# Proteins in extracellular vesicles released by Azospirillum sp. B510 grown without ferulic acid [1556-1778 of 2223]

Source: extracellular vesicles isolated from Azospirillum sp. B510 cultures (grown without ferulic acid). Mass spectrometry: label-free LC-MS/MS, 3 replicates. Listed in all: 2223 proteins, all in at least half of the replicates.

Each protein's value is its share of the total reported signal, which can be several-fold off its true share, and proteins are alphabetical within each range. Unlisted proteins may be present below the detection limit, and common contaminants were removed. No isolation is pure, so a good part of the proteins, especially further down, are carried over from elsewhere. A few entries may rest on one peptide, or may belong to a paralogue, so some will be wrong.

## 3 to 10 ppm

| Gene | Accession | Protein |
| --- | --- | --- |
| A6A40_09845 | A0A160JGU1 | Cysteine hydrolase |
| A6A40_09910 | A0A160JGS0 | TerB domain-containing protein |
| A6A40_19675 | A0A2R4VTJ4 | Porin |
| anmK | D3NX88 | Anhydro-N-acetylmuramic acid kinase |
| aroK | D3NQP3 | Shikimate kinase |
| AZL_000180 | D3NQH7 | dITP/XTP pyrophosphatase |
| AZL_001120 | D3NQS1 | Uma2 domain-containing protein |
| AZL_001590 | D3NQW8 | S-adenosyl-L-methionine-dependent methyltransferases |
| AZL_001690 | D3NQX8 | Two-component response regulator |
| AZL_002200 | D3NR29 | DUF11 domain-containing protein |
| AZL_002760 | D3NR85 | Damage-inducible protein DinB |
| AZL_003500 | D3NRF9 | PPM-type phosphatase domain-containing protein |
| AZL_003530 | D3NRG2 | PBP_domain domain-containing protein |
| AZL_004240 | D3NRN3 | Peptide/nickel transport system ATP-binding protein |
| AZL_005750 | D3NS34 | DJ-1_PfpI domain-containing protein |
| AZL_007180 | D3NSH7 | Endoribonuclease L-PSP |
| AZL_007240 | D3NSI3 | Periplasmic binding protein |
| AZL_007530 | D3NSL2 | 4a-hydroxytetrahydrobiopterin dehydratase |
| AZL_008460 | D3NSV5 | XRE family transcriptional regulator |
| AZL_008870 | D3NSZ6 | Glycosyl transferase family 2 |
| AZL_011900 | D3NTU9 | Resolvase/invertase-type recombinase catalytic domain-containing protein |
| AZL_013310 | D3NU90 | Pentapeptide repeat-containing protein |
| AZL_013540 | D3NUB3 | DUF2478 domain-containing protein |
| AZL_015830 | D3NUZ2 | Aminoglycoside phosphotransferase |
| AZL_016400 | D3NV49 | DUF3124 domain-containing protein |
| AZL_017040 | D3NVB3 | Curli production assembly/transport component CsgG |
| AZL_017690 | D3NVH8 | Anti-sigma factor antagonist |
| AZL_018040 | D3NVL3 | TetR family transcriptional regulator |
| AZL_018710 | D3NVT0 | Gluconate 2-dehydrogenase |
| AZL_018980 | D3NVV7 | Transposase |
| AZL_019610 | D3NW20 | Protein phosphatase CheZ |
| AZL_019960 | D3NW55 | Alginate O-acetyltransferase |
| AZL_020590 | D3NWB8 | Transcriptional regulator |
| AZL_022580 | D3NWW7 | DUF4337 domain-containing protein |
| AZL_022650 | D3NWX4 | histidine kinase |
| AZL_023630 | D3NX72 | NUDIX hydrolase |
| AZL_023870 | D3NX96 | Cobyrinic acid a,c-diamide synthase |
| AZL_024800 | D3NXI9 | Pectate_lyase_3 domain-containing protein |
| AZL_024830 | D3NXJ2 | Phosphonate C-P lyase system protein PhnG |
| AZL_025400 | D3NXP9 | Phage tail tape measure protein |
| AZL_025960 | D3NXV5 | Two-component response regulator |
| AZL_026430 | D3NY02 | Periplasmic binding protein |
| AZL_026450 | D3NY04 | Hydrolase_4 domain-containing protein |
| AZL_026830 | D3NY42 | Peptide/nickel transport system substrate-binding protein |
| AZL_027200 | D3NY79 | Double-strand break repair protein |
| AZL_027210 | D3NY80 | DNA helicase |
| AZL_027600 | D3NYB9 | Arsenical resistance protein |
| AZL_028160 | D3NYH5 | TonB-dependent receptor |
| AZL_028200 | D3NYH9 | Long-chain fatty acid transport protein |
| AZL_028760 | D3NYN5 | Histidine triad protein |
| AZL_a00860 | D3NYY8 | MmgE/PrpD family protein |
| AZL_a02970 | D3NZJ9 | histidine kinase |
| AZL_a03580 | D3NZR0 | CHAT domain-containing protein |
| AZL_a04450 | D3NZZ7 | Iron-sulfur cluster assembly accessory protein |
| AZL_a06430 | D3P0J5 | Protein phosphatase |
| AZL_a06750 | D3P0M7 | ABC transporter substrate-binding protein |
| AZL_a07230 | D3P0S5 | Beta-alanine--pyruvate transaminase |
| AZL_a07880 | D3P0Z0 | Oxidoreductase |
| AZL_a09230 | D3P1C5 | Transcriptional regulator |
| AZL_a09330 | D3P1D5 | Amidohydrolase |
| AZL_a09460 | D3P1E8 | Amino acid synthesis family protein |
| AZL_a11180 | D3P1X0 | Transcriptional regulator |
| AZL_b01430 | D3P1Y6 | NADH oxidase |
| AZL_b01630 | D3P206 | Enoyl-CoA hydratase |
| AZL_b02770 | D3P2C0 | NADP-dependent fatty aldehyde dehydrogenase |
| AZL_b03690 | D3P2L2 | Aldehyde dehydrogenase |
| AZL_b03930 | D3P2N6 | Homoserine kinase |
| AZL_b05190 | D3P312 | MOSC domain-containing protein |
| AZL_c02320 | D3P4E6 | 4-diphosphocytidyl-2C-methyl-D-erythritol synthase |
| AZL_c03280 | D3P4P2 | Peptide/nickel transport system substrate-binding protein |
| AZL_c04600 | D3P524 | Transposase |
| AZL_c04880 | D3P552 | Protein phosphatase |
| AZL_c04900 | D3P554 | Conserved secreted protein |
| AZL_c05330 | D3P597 | Putative cobyrinic acid ac-diamide synthase |
| AZL_d00430 | D3P5E0 | Flagellar protein FlgJ |
| AZL_d00660 | D3P5G3 | RNA polymerase subunit sigma-70 |
| AZL_d01070 | D3P5K4 | Pit accessory protein |
| AZL_d02120 | D3P5V9 | Beta-glucosidase |
| AZL_d02930 | D3P640 | Transcriptional regulator |
| AZL_d03260 | D3P673 | Cobalt transporter subunit |
| AZL_d03660 | D3P6B3 | Lytic transglycosylase domain-containing protein |
| AZL_d04450 | D3P6J2 | Iron complex outermembrane recepter protein |
| AZL_d04520 | D3P6J9 | CopG family transcriptional regulator |
| AZL_d04780 | D3P6M5 | Similar to UDP-N-acetylglucosamine--peptide N-acetylglucosaminyltransferase |
| AZL_e03330 | D3P7P9 | ABC transporter |
| AZL_f00470 | D3P828 | Galactokinase/homoserine kinase family protein |
| AZL_f00670 | D3P848 | Integrase |
| AZL_f01090 | D3P890 | Methyltransferase |
| AZL_f01120 | D3P893 | TPR_REGION domain-containing protein |
| AZL_f01350 | D3P8B6 | Methyltransferase |
| AZL_f01560 | D3P8D7 | TPR repeat-containing protein |
| AZL_f01580 | D3P8D9 | Membrane fusion protein (MFP) family protein |
| AZL_f01660 | D3P8E7 | TPR repeat-containing protein |
| AZOBR_p1140104 | G8APB6 | Biotin carboxylase |
| AZOLI_0126 | G7Z2E9 | Invasion associated locus B family protein |
| AZOLI_p60101 | G7ZJ03 | Putative 3-oxoacyl-(Acyl-carrier protein) synthase |
| BHW57_07745 | A0A1Q6U610 | Fe-S cluster assembly ATPase SufC |
| bztC | D3NU51 | General L-amino acid transport system permease protein |
| CHT98_25700 | A0A235H6K7 | Pyruvate, phosphate dikinase |
| cinA | D3NUS1 | Competence/damage-inducible protein CinA |
| cobG | D3P676 | Precorrin-3B synthase |
| coq7 | D3NXM7 | 3-demethoxyubiquinol 3-hydroxylase |
| coxB | D3NTY7 | Cytochrome c oxidase subunit 2 |
| CRT60_00955 | A0A2B8BNW8 | Heme oxygenase |
| CRT60_01390 | A0A2B8BPG0 | 3-oxoacyl-ACP synthase |
| CRT60_01780 | A0A2B8BDF4 | Tail terminator |
| CRT60_13855 | A0A2B8BK51 | L-asparaginase |
| CRT60_18660 | A0A2B8BBP3 | Chemotaxis protein |
| cyoC | D3P747 | Cytochrome bo(3) ubiquinol oxidase subunit 3 |
| D3867_28720 | A0A4D8QFU9 | TonB-dependent siderophore receptor |
| D3868_26285 | A0A4D8QQ54 | Flagellar hook-associated protein 1 |
| D3869_08375 | A0A4D8R7D0 | NADP-dependent malic enzyme |
| D3869_27190 | A0A4D8R6K0 | MetQ/NlpA family ABC transporter substrate-binding protein |
| D3877_06385 | A0A418W2I7 | DUF2948 family protein |
| D3877_18495 | A0A418VY16 | CHAT domain-containing protein |
| D3877_19150 | A0A418VYI7 | Pentapeptide repeat-containing protein |
| D3877_23715 | A0A418VPE9 | Malonyl-CoA synthase |
| DEW08_13215 | A0A2S2CRH0 | Acyl-CoA thioesterase |
| dgt | D3NZZ8 | Deoxyguanosinetriphosphate triphosphohydrolase-like protein |
| DM194_03120 | A0A2U9S164 | Enoyl-[acyl-carrier-protein] reductase |
| DM194_06990 | A0A2U9S4S9 | DUF736 domain-containing protein |
| DM194_08435 | A0A2U9S4L1 | PepSY domain-containing protein |
| DM194_12145 | A0A2U9S6C9 | Histidine/lysine/arginine/ornithine ABC transporter ATP-binding protein |
| DM194_23440 | A0A2U9SCE6 | FHA domain-containing protein |
| E6C67_02525 | A0A4P7YVM8 | S41 family peptidase |
| E6C67_19915 | A0A4P7Z682 | PaaI family thioesterase |
| E6C67_33740 | A0A4P7ZAN2 | Response regulator transcription factor |
| E6C72_01420 | A0A4P7YGD1 | DUF5610 domain-containing protein |
| E6C72_05445 | A0A4V1DCL8 | Glycosyltransferase family 4 protein |
| E6C72_16680 | A0A4P7YNQ1 | CHAT domain-containing protein |
| E6C72_30030 | A0A4V1DDZ7 | Cytochrome c |
| EJ903_14895 | A0A431VGH9 | Dihydrodipicolinate synthase family protein |
| EJ903_22785 | A0A3S0HXG9 | DctP family TRAP transporter solute-binding subunit |
| EJ913_12105 | A0A3S0V6L2 | UPF0262 protein EJ913_12105 |
| EJ913_16085 | A0A433J782 | Translin |
| EJ913_22700 | A0A3S0WWI6 | Beta_helix domain-containing protein |
| flgF | A0A160JFR1 | Flagellar basal-body rod protein FlgF |
| fliN | A0A431VKT1 | Flagellar motor switch protein FliN |
| ftsI | D3NWD5 | Cell division protein |
| FZ029_04005 | A0A5A9FJD9 | MarR family transcriptional regulator |
| FZ029_19995 | A0A5A9EUY2 | ATP-dependent DNA helicase |
| FZ029_24550 | A0A5A9ESK0 | Carbohydrate ABC transporter substrate-binding protein |
| FZ942_02410 | A0A5A9GU21 | DEAD/DEAH box helicase |
| FZ942_06280 | A0A5A9GY16 | Response regulator transcription factor |
| FZ942_11100 | A0A5A9GQJ7 | DUF2185 domain-containing protein |
| FZ942_21325 | A0A5A9GJR6 | DUF3421 domain-containing protein |
| FZ942_21370 | A0A5A9GHL8 | CBS domain-containing protein |
| FZ942_28780 | A0A5A9GCL6 | FixH family protein |
| FZ983_26535 | A0A5A9EZ83 | Secreted protein |
| FZ983_27935 | A0A5A9EXW0 | Electron transfer flavoprotein subunit beta/FixA family protein |
| galE | D3P8G4 | UDP-glucose 4-epimerase |
| gatC | D3NVY5 | Aspartyl/glutamyl-tRNA(Asn/Gln) amidotransferase subunit C |
| gctA | D3P5F0 | Glutaconate CoA-transferase, subunit A |
| glgB | D3NYU2 | 1,4-alpha-glucan branching enzyme GlgB |
| gudD | A0A5A9G817 | glucarate dehydratase |
| hmuV | D3NSP3 | Hemin import ATP-binding protein |
| HUE56_04640 | A0A6N1AE60 | Dihydroneopterin aldolase |
| HUE56_10285 | A0A6N1AGT5 | PstS family phosphate ABC transporter substrate-binding protein |
| HUE56_16200 | A0A6N1AKB9 | Amino acid-binding protein |
| HUE56_19520 | A0A6N1AP47 | DUF882 domain-containing protein |
| HUE56_20155 | A0A6N1ALT5 | N-acetyltransferase |
| HUE56_21960 | A0A6N1AMK3 | DUF1521 domain-containing protein |
| lasT | D3NXE1 | tRNA (cytidine/uridine-2'-O-)-methyltransferase TrmJ |
| lexA | A0A5A9EZZ9 | LexA repressor |
| lpxC | A0A4P7Z7U6 | UDP-3-O-acyl-N-acetylglucosamine deacetylase |
| malQ | D3P0B4 | 4-alpha-glucanotransferase |
| miaA | D3NWN5 | tRNA dimethylallyltransferase |
| miaB | A0A5A9F129 | tRNA-2-methylthio-N(6)-dimethylallyladenosine synthase |
| moaB | D3P7C8 | Molybdenum cofactor biosynthesis protein B |
| modC | D3NUT3 | Molybdate transport system ATP-binding protein |
| nnrD | D3NVX9 | Bifunctional NAD(P)H-hydrate repair enzyme |
| nuoH | A0A2U1WU13 | NADH-quinone oxidoreductase subunit H |
| phoA | D3P4R1 | Alkaline phosphatase |
| ptsN | A0A2S2CP15 | PTS IIA-like nitrogen-regulatory protein PtsN |
| purN | D3NU68 | Phosphoribosylglycinamide formyltransferase |
| putA | D3P754 | Bifunctional protein PutA |
| rbfA | A0A2S2CNP1 | Ribosome-binding factor A |
| recG | D3NV71 | ATP-dependent DNA helicase RecG |
| rimM | D3NRX6 | Ribosome maturation factor RimM |
| rlmB | A0A5A9GBG2 | 23S rRNA (Guanosine(2251)-2'-O)-methyltransferase RlmB |
| SAMN02982917_2129 | A0A1X7EZ88 | RND family efflux transporter, MFP subunit |
| SAMN02982917_3350 | A0A1X7G6G8 | Heat shock protein Hsp15 |
| SAMN02982917_3896 | A0A1X7GIL1 | Ribosomal RNA small subunit methyltransferase E |
| SAMN02982917_4667 | A0A1X7H0L3 | Putative redox protein |
| SAMN02982917_5096 | A0A1X7H6W8 | Methyl-accepting chemotaxis protein |
| SAMN02982917_5357 | A0A1X7HBM1 | Molecular chaperone IbpA, HSP20 family |
| SAMN02982917_5611 | A0A1X7HD51 | 2-oxoglutarate dehydrogenase E1 component |
| SAMN02982917_5824 | A0A1X7HDZ7 | Universal stress protein family protein |
| SAMN02982994_1125 | A0A1X7NHX3 | 3-hydroxybutyryl-CoA dehydrogenase |
| SAMN02982994_2762 | A0A1X7PAM0 | Chromosome partitioning protein, ParB family |
| SAMN02982994_4282 | A0A1X7PYH0 | Phage tail tape measure protein |
| SAMN05880556_103411 | A0A239DG53 | Homospermidine synthase |
| SAMN05880556_105157 | A0A239ET82 | Succinate-semialdehyde dehydrogenase / glutarate-semialdehyde dehydrogenase |
| smc | D3P3X3 | Chromosome partition protein Smc |
| sp[14] | sp[14] |  |
| sp[15] | sp[15] |  |
| sp[19] | sp[19] |  |
| thyX | A0A2U1XAA9 | Flavin-dependent thymidylate synthase |
| tlyA | D3P415 | Hemolysin |
| tolQ | D3NT90 | Tol-Pal system protein TolQ |
| tolR | A0A2U9S2P8 | Protein TolR |
| treS | A0A2U9S7Z1 | Maltokinase |
| trpB | D3NY67 | Tryptophan synthase beta chain |
| TSA6c_09215 | A0A2U1W5U8 | Efflux pump membrane transporter |
| TSA6c_18130 | A0A2U1W9S9 | XRE family transcriptional regulator |
| TSA6c_35050 | A0A2U1WHP8 | XRE family transcriptional regulator |
| TSH20_04685 | A0A2U1XB73 | Acyl-CoA dehydrogenase |
| TSH20_12085 | A0A2U1X767 | C4-dicarboxylate ABC transporter |
| TSH20_15365 | A0A2U1X5G9 | DUF2092 domain-containing protein |
| TSH64_00780 | A0A2U1XZL0 | DUF2236 domain-containing protein |
| TSH64_00805 | A0A2U1XER0 | Phage-tail_3 domain-containing protein |
| TSH64_09905 | A0A2U1XIB2 | Chemotaxis protein |
| TSH64_17100 | A0A2U1XLK1 | DUF3893 domain-containing protein |
| TSH64_19035 | A0A2U1XME7 | GTP_EFTU_D2 domain-containing protein |
| TSH64_34055 | A0A2U1XU85 | Biotin carboxylase |
| TSO352_19975 | A0A2U1VFM7 | Glutamine amidotransferase |
| TSO352_30765 | A0A2U1VB64 | Spermidine/putrescine ABC transporter substrate-binding protein |
| TSO5_04365 | A0A2U1YTY0 | Cold-shock protein |
| TSO5_18960 | A0A2U1YLH9 | Lipoprotein |
| upp | D3NRD2 | Uracil phosphoribosyltransferase |
| ureF | D3NWP2 | Urease accessory protein UreF |
| VY88_05505 | A0A0F2L127 | Chemotaxis protein CheW |
| VY88_16525 | A0A0F2KVJ3 | Fatty-acyl-CoA synthase |